Title: Arabidopsis thaliana ERD3, Probable methyltransferase PMT21

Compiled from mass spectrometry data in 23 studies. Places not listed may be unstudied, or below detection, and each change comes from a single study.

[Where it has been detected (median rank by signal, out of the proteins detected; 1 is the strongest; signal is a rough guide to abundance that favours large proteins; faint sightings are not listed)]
mature pollen; no. 660 of 3700 (1 study)
cultured cells; no. 720 of 3500 (1 study)
root; no. 2200 of 6600 (5 studies, 1400 to 3100)
shoot; no. 2400 of 6100 (2 studies, 1600 to 3300)
rosette; no. 2200 of 4600 (2 studies, 1800 to 2600)
seedling; no. 2300 of 4700 (5 studies, 780 to 3300)
leaf; no. 2100 of 3800 (2 studies, 1800 to 2300)
whole plant; no. 2900 of 4300 (3 studies, 1700 to 3800)

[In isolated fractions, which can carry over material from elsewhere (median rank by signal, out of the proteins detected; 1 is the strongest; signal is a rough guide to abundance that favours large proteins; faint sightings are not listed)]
root, plasma membrane; no. 400 of 4800 (1 study)

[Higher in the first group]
Arabidopsis thaliana suspension cell cultures | phosphite vs phosphate-starved | 1.9x (n=4)
seeds of Arabidopsis thaliana accession Col-0 | imbibed (48 h) vs after-ripened seeds, monosomal fraction | 3.7x (n=3)
seedlings of Arabidopsis thaliana Col-0 | 150 mM NaCl for 2 days vs untreated, in Col-0 | 2.1x (n=3)

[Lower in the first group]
leaves of 28-day-old Arabidopsis thaliana plants | pNHP1 line vs wild type | 1.6x (n=3)
leaves of 28-day-old Arabidopsis thaliana plants | pNHP2 line vs wild type | 1.8x (n=3)
whole seedlings of Arabidopsis thaliana Col-0 grown 3 days in the dark | 24 h white light vs 0 h (etiolated) | 4x (n=3)
whole seedlings of Arabidopsis thaliana Col-0 grown 3 days in the dark | 72 h white light vs 0 h (etiolated) | 4.6x (n=3)
Arabidopsis thaliana plants | nitrogen starvation vs control with nitrogen, in atg8 nine-gene mutant | 1.5x (n=4)